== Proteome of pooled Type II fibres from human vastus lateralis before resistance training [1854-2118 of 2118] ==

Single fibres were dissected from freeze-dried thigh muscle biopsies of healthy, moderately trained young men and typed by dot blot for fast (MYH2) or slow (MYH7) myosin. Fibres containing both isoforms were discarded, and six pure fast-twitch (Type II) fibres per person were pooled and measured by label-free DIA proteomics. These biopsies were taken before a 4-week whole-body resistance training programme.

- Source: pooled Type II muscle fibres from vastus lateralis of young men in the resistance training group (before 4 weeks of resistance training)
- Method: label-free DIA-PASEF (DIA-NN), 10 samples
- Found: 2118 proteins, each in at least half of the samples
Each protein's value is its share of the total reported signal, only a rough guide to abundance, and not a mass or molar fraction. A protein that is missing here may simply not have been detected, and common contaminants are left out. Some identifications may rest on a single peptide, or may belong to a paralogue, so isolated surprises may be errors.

HOOK3 [Q86VS8]: 16 ppm; GLTP [Q9NZD2]: 16 ppm, found in 7 of 10; NUP43 [Q8NFH3]: 16 ppm; IARS1 [P41252]: 16 ppm, found in 9 of 10; RPL15 [P61313]: 16 ppm; PRKCQ [Q04759]: 16 ppm; CORO1C [Q9ULV4]: 15 ppm; PRKAA1 [Q13131]: 15 ppm, found in 9 of 10; PTBP1 [P26599]: 15 ppm, found in 8 of 10; GSTZ1 [O43708]: 15 ppm, found in 9 of 10; PTER [Q96BW5]: 15 ppm, found in 8 of 10; PDPR [Q8NCN5]: 15 ppm, found in 9 of 10; SNRPE [P62304]: 15 ppm, found in 9 of 10; EPS15L1 [Q9UBC2]: 15 ppm; CDK5RAP3 [Q96JB5]: 15 ppm, found in 8 of 10; IGFN1 [Q86VF2]: 15 ppm, found in 5 of 10; PHYKPL [Q8IUZ5]: 15 ppm, found in 7 of 10; UBE2D3 [P61077]: 15 ppm, found in 6 of 10; SNX9 [Q9Y5X1]: 15 ppm; TFRC [P02786]: 15 ppm; TPM4 [P67936]: 15 ppm, found in 8 of 10; OMA1 [Q96E52]: 15 ppm, found in 5 of 10; PET117 [Q6UWS5]: 15 ppm, found in 8 of 10; EIF3L [Q9Y262]: 15 ppm.
COPZ1 [P61923]: 15 ppm; MATR3 [P43243]: 15 ppm; CD34 [P28906]: 15 ppm, found in 8 of 10; IGFBP7 [Q16270]: 15 ppm; GABARAPL2 [P60520]: 15 ppm; UBA6 [A0AVT1]: 15 ppm; MRPL15 [Q9P015]: 15 ppm, found in 8 of 10; MOCS2 [O96007]: 15 ppm; RRAD [P55042]: 15 ppm, found in 6 of 10; UBQLN4 [Q9NRR5]: 15 ppm, found in 9 of 10; RPL35 [P42766]: 15 ppm; GABARAP [O95166]: 15 ppm, found in 7 of 10; LRRFIP2 [Q9Y608]: 15 ppm, found in 7 of 10; SCFD2 [Q8WU76]: 15 ppm; COPG1 [Q9Y678]: 15 ppm; PDXK [O00764]: 15 ppm; SERPINA7 [P05543]: 15 ppm; TRMT112 [Q9UI30]: 15 ppm, found in 7 of 10; QKI [Q96PU8]: 15 ppm, found in 6 of 10; ERP44 [Q9BS26]: 14 ppm, found in 8 of 10; FLOT2 [Q14254]: 14 ppm, found in 9 of 10; MMAB [Q96EY8]: 14 ppm, found in 5 of 10; COPB1 [P53618]: 14 ppm, found in 9 of 10; PPT1 [P50897]: 14 ppm, found in 7 of 10.
SELENOF [O60613]: 14 ppm, found in 9 of 10; KCNJ11 [Q14654]: 14 ppm, found in 9 of 10; ADISSP [Q9GZN8]: 14 ppm, found in 9 of 10; PREB [Q9HCU5]: 14 ppm, found in 5 of 10; COPA [P53621]: 14 ppm, found in 7 of 10; MAPK9 [P45984]: 14 ppm, found in 8 of 10; DDAH2 [O95865]: 14 ppm, found in 8 of 10; FAM120A [Q9NZB2]: 14 ppm, found in 6 of 10; FETUB [Q9UGM5]: 14 ppm, found in 9 of 10; VPS29 [Q9UBQ0]: 14 ppm, found in 8 of 10; HBS1L [Q9Y450]: 14 ppm, found in 7 of 10; ATE1 [O95260]: 14 ppm, found in 7 of 10; EIF2B2 [P49770]: 14 ppm; SCAMP3 [O14828]: 14 ppm, found in 8 of 10; APIP [Q96GX9]: 14 ppm; RALY [Q9UKM9]: 14 ppm, found in 9 of 10; RAB35 [Q15286]: 14 ppm; RPL8 [P62917]: 14 ppm, found in 7 of 10; CLASP1 [Q7Z460]: 14 ppm; KLC1 [Q07866]: 14 ppm, found in 8 of 10; NUDT2 [P50583]: 14 ppm, found in 8 of 10; SEPHS2 [Q99611]: 14 ppm; TUBB4A [P04350]: 13 ppm, found in 9 of 10; PPP1R3D [O95685]: 13 ppm, found in 9 of 10.
PREPL [Q4J6C6]: 13 ppm, found in 8 of 10; MARS1 [P56192]: 13 ppm; PRMT1 [Q99873]: 13 ppm, found in 9 of 10; BRCC3 [P46736]: 13 ppm, found in 7 of 10; OXSM [Q9NWU1]: 13 ppm; DYNLT1 [P63172]: 13 ppm; SERPINH1 [P50454]: 13 ppm, found in 7 of 10; ARL6IP5 [O75915]: 13 ppm, found in 7 of 10; PSMD5 [Q16401]: 13 ppm, found in 7 of 10; DCPS [Q96C86]: 13 ppm, found in 8 of 10; TARS1 [P26639]: 13 ppm, found in 5 of 10; NPC2 [P61916]: 13 ppm, found in 9 of 10; DSP [P15924]: 13 ppm; TRIM28 [Q13263]: 13 ppm, found in 7 of 10; COL3A1 [P02461]: 13 ppm, found in 5 of 10; HUWE1 [Q7Z6Z7]: 13 ppm, found in 8 of 10; PLXDC2 [Q6UX71]: 13 ppm; DUSP22 [Q9NRW4]: 13 ppm; EML2 [O95834]: 13 ppm, found in 6 of 10; RPL28 [P46779]: 13 ppm, found in 7 of 10; FN3KRP [Q9HA64]: 13 ppm, found in 8 of 10; GCSH [P23434]: 13 ppm, found in 5 of 10; TPMT [P51580]: 13 ppm, found in 8 of 10; ABLIM1 [O14639]: 12 ppm.
DEPTOR [Q8TB45]: 12 ppm, found in 7 of 10; RBM20 [Q5T481]: 12 ppm, found in 8 of 10; H2AZ1 [P0C0S5]: 12 ppm, found in 7 of 10; DCAF11 [Q8TEB1]: 12 ppm, found in 9 of 10; WASHC2A [Q641Q2]: 12 ppm; F13A1 [P00488]: 12 ppm, found in 7 of 10; FAM114A2 [Q9NRY5]: 12 ppm, found in 8 of 10; IGHG4 [P01861]: 12 ppm, found in 6 of 10; PSME3 [P61289]: 12 ppm, found in 8 of 10; CCAR2 [Q8N163]: 12 ppm; DCUN1D2 [Q6PH85]: 12 ppm, found in 8 of 10; LRRC59 [Q96AG4]: 12 ppm, found in 7 of 10; TSG101 [Q99816]: 12 ppm, found in 9 of 10; SNTB2 [Q13425]: 12 ppm; SNCA [P37840]: 12 ppm, found in 8 of 10; SEPTIN11 [Q9NVA2]: 12 ppm, found in 5 of 10; UBE2O [Q9C0C9]: 12 ppm, found in 9 of 10; TPRKB [Q9Y3C4]: 12 ppm, found in 8 of 10; TYMP [P19971]: 12 ppm, found in 9 of 10; COMMD3 [Q9UBI1]: 12 ppm; HYOU1 [Q9Y4L1]: 12 ppm; ILVBL [A1L0T0]: 12 ppm, found in 8 of 10; TRMT10C [Q7L0Y3]: 12 ppm, found in 7 of 10; TSC22D1 [Q15714]: 12 ppm, found in 8 of 10.
MAPK1IP1L [Q8NDC0]: 11 ppm; NDUFAF3 [Q9BU61]: 11 ppm; UBR4 [Q5T4S7]: 11 ppm, found in 8 of 10; ITGA6 [P23229]: 11 ppm, found in 9 of 10; SETD3 [Q86TU7]: 11 ppm, found in 9 of 10; COA5 [Q86WW8]: 11 ppm; ATP6V1D [Q9Y5K8]: 11 ppm, found in 9 of 10; CAV2 [P51636]: 11 ppm, found in 8 of 10; POTEJ [P0CG39]: 11 ppm, found in 6 of 10; U2AF2 [P26368]: 11 ppm, found in 8 of 10; RHOG [P84095]: 11 ppm, found in 6 of 10; TTLL12 [Q14166]: 11 ppm, found in 7 of 10; LCP1 [P13796]: 11 ppm, found in 7 of 10; MAPK3 [P27361]: 11 ppm, found in 5 of 10; PRKDC [P78527]: 11 ppm; ARIH1 [Q9Y4X5]: 11 ppm, found in 9 of 10; BPHL [Q86WA6]: 11 ppm, found in 6 of 10; NOMO3 [P69849]: 11 ppm, found in 6 of 10; TAX1BP3 [O14907]: 11 ppm, found in 6 of 10; MRPS35 [P82673]: 11 ppm, found in 8 of 10; MYCBP [Q99417]: 11 ppm, found in 6 of 10; SYAP1 [Q96A49]: 11 ppm, found in 9 of 10; CTSH [P09668]: 11 ppm, found in 6 of 10; FHIT [P49789]: 11 ppm, found in 8 of 10.
VPS45 [Q9NRW7]: 10 ppm, found in 9 of 10; DARS2 [Q6PI48]: 10 ppm, found in 5 of 10; CHORDC1 [Q9UHD1]: 10 ppm, found in 8 of 10; C8orf82 [Q6P1X6]: 10 ppm, found in 9 of 10; UBQLN2 [Q9UHD9]: 10 ppm, found in 7 of 10; ITGA1 [P56199]: 10 ppm, found in 9 of 10; IFITM3 [Q01628]: 10 ppm, found in 7 of 10; SMU1 [Q2TAY7]: 10 ppm, found in 7 of 10; GMFB [P60983]: 10 ppm, found in 7 of 10; NSUN2 [Q08J23]: 10 ppm, found in 9 of 10; RPS5 [P46782]: 10 ppm, found in 8 of 10; CENPV [Q7Z7K6]: 9.9 ppm; RANGAP1 [P46060]: 9.9 ppm, found in 7 of 10; LRPAP1 [P30533]: 9.9 ppm, found in 8 of 10; SRSF7 [Q16629]: 9.9 ppm, found in 6 of 10; NUCB2 [P80303]: 9.8 ppm, found in 7 of 10; MAN2C1 [Q9NTJ4]: 9.7 ppm, found in 8 of 10; ATP5IF1 [Q9UII2]: 9.7 ppm, found in 7 of 10; UBE2V1 [Q13404]: 9.6 ppm; CYGB [Q8WWM9]: 9.6 ppm, found in 8 of 10; HRAS [P01112]: 9.4 ppm, found in 6 of 10; PDK4 [Q16654]: 9.4 ppm, found in 7 of 10; PPTC7 [Q8NI37]: 9.3 ppm, found in 9 of 10; JPT1 [Q9UK76]: 9.2 ppm, found in 9 of 10.
COX7A2L [O14548]: 9.2 ppm, found in 6 of 10; PDE12 [Q6L8Q7]: 9.2 ppm, found in 6 of 10; AP4S1 [Q9Y587]: 9.1 ppm, found in 9 of 10; FAM210A [Q96ND0]: 9 ppm, found in 8 of 10; FAM98A [Q8NCA5]: 9 ppm, found in 7 of 10; LARP4 [Q71RC2]: 9 ppm; TOR1AIP1 [Q5JTV8]: 8.9 ppm, found in 5 of 10; AP1M1 [Q9BXS5]: 8.8 ppm, found in 9 of 10; C4BPA [P04003]: 8.7 ppm, found in 7 of 10; MRPS7 [Q9Y2R9]: 8.5 ppm, found in 6 of 10; AKAP1 [Q92667]: 8.5 ppm, found in 9 of 10; STAM [Q92783]: 8.5 ppm, found in 8 of 10; TRIM63 [Q969Q1]: 8.4 ppm, found in 6 of 10; SNX1 [Q13596]: 8.4 ppm; ILKAP [Q9H0C8]: 8.3 ppm, found in 6 of 10; PTP4A1 [Q93096]: 8.2 ppm, found in 9 of 10; MRPS30 [Q9NP92]: 8.1 ppm, found in 7 of 10; COX20 [Q5RI15]: 8.1 ppm, found in 5 of 10; GPX7 [Q96SL4]: 8 ppm, found in 8 of 10; UBL5 [Q9BZL1]: 7.9 ppm, found in 6 of 10; EFTUD2 [Q15029]: 7.9 ppm, found in 6 of 10; LMAN2L [Q9H0V9]: 7.9 ppm, found in 8 of 10; OXCT1 [P55809]: 7.8 ppm, found in 5 of 10; QRSL1 [Q9H0R6]: 7.8 ppm, found in 7 of 10.
MPDU1 [O75352]: 7.7 ppm, found in 7 of 10; IGKV4-1 [P06312]: 7.7 ppm, found in 6 of 10; GET4 [Q7L5D6]: 7.6 ppm, found in 6 of 10; PPP6C [O00743]: 7.5 ppm, found in 8 of 10; C1S [P09871]: 7.3 ppm, found in 9 of 10; RNPEP [Q9H4A4]: 7.3 ppm, found in 7 of 10; GOLGA3 [Q08378]: 7.2 ppm, found in 6 of 10; SUMO1 [P63165]: 7.1 ppm, found in 6 of 10; EPB42 [P16452]: 7.1 ppm, found in 6 of 10; CRADD [P78560]: 7 ppm, found in 8 of 10; HS1BP3 [Q53T59]: 7 ppm, found in 7 of 10; BABAM2 [Q9NXR7]: 6.9 ppm, found in 9 of 10; CTNNA1 [P35221]: 6.8 ppm, found in 6 of 10; HECTD1 [Q9ULT8]: 6.8 ppm, found in 8 of 10; AP2A1 [O95782]: 6.8 ppm, found in 8 of 10; MAGOH [P61326]: 6.8 ppm, found in 7 of 10; AFG1L [Q8WV93]: 6.5 ppm, found in 8 of 10; TXNRD2 [Q9NNW7]: 6.5 ppm, found in 5 of 10; RIC8A [Q9NPQ8]: 6.5 ppm, found in 6 of 10; PPP2R3A [Q06190]: 6.5 ppm, found in 7 of 10; LYRM4 [Q9HD34]: 6.4 ppm, found in 5 of 10; RPL14 [P50914]: 6.3 ppm, found in 5 of 10; RGN [Q15493]: 6.2 ppm, found in 5 of 10; EPPK1 [P58107]: 6.2 ppm, found in 5 of 10.
CRIP2 [P52943]: 6.2 ppm, found in 7 of 10; NTPCR [Q9BSD7]: 6 ppm, found in 5 of 10; AHSP [Q9NZD4]: 6 ppm, found in 6 of 10; OTUD6B [Q8N6M0]: 5.9 ppm, found in 5 of 10; POLDIP2 [Q9Y2S7]: 5.9 ppm, found in 5 of 10; TMSB10 [P63313]: 5.8 ppm, found in 6 of 10; PHAX [Q9H814]: 5.7 ppm, found in 5 of 10; TBC1D4 [O60343]: 5.7 ppm, found in 7 of 10; PKIA [P61925]: 5.6 ppm, found in 6 of 10; PON2 [Q15165]: 5.4 ppm, found in 6 of 10; STAT1 [P42224]: 5.4 ppm, found in 5 of 10; ADSS2 [P30520]: 5.3 ppm, found in 5 of 10; HDDC3 [Q8N4P3]: 5.1 ppm; RCSD1 [Q6JBY9]: 5.1 ppm, found in 5 of 10; RPL30 [P62888]: 5 ppm, found in 5 of 10; IGHV3-72 [A0A0B4J1Y9]: 5 ppm, found in 5 of 10; MGLL [Q99685]: 5 ppm, found in 7 of 10; SENP8 [Q96LD8]: 4.9 ppm, found in 5 of 10; UBL7 [Q96S82]: 4.9 ppm, found in 5 of 10; OSTF1 [Q92882]: 4.7 ppm, found in 6 of 10; UTRN [P46939]: 4.5 ppm, found in 6 of 10; PIGK [Q92643]: 4.3 ppm, found in 6 of 10; IST1 [P53990]: 4.2 ppm, found in 5 of 10; TRIM25 [Q14258]: 4.1 ppm, found in 5 of 10.
PRKRA [O75569]: 4.1 ppm, found in 6 of 10; MRPL4 [Q9BYD3]: 4 ppm, found in 5 of 10; DERA [Q9Y315]: 3.8 ppm, found in 7 of 10; TFG [Q92734]: 3.8 ppm, found in 6 of 10; ATG3 [Q9NT62]: 3.8 ppm, found in 5 of 10; RPS13 [P62277]: 3.8 ppm, found in 5 of 10; SRP14 [P37108]: 3.7 ppm, found in 6 of 10; MTR [Q99707]: 3.7 ppm, found in 8 of 10; CARNS1 [A5YM72]: 3.7 ppm, found in 7 of 10; CKAP5 [Q14008]: 3.6 ppm, found in 6 of 10; SULT1A1 [P50225]: 3.6 ppm, found in 5 of 10; RPL3L [Q92901]: 3.6 ppm, found in 7 of 10; EMC1 [Q8N766]: 3.5 ppm, found in 6 of 10; NEDD4 [P46934]: 3.5 ppm, found in 7 of 10; STAT5B [P51692]: 3.4 ppm, found in 5 of 10; SYNE2 [Q8WXH0]: 3.2 ppm, found in 5 of 10; MARCKS [P29966]: 3 ppm, found in 5 of 10; CSNK1A1 [P48729]: 2.9 ppm, found in 6 of 10; PHYHD1 [Q5SRE7]: 2.9 ppm, found in 5 of 10; COBL [O75128]: 2.8 ppm, found in 7 of 10; MTOR [P42345]: 2.8 ppm, found in 5 of 10; FBLN2 [P98095]: 2.4 ppm, found in 5 of 10; MRI1 [Q9BV20]: 1.7 ppm, found in 5 of 10; ABCA8 [O94911]: 1.4 ppm, found in 5 of 10.
MFN1 [Q8IWA4]: 1.4 ppm, found in 5 of 10.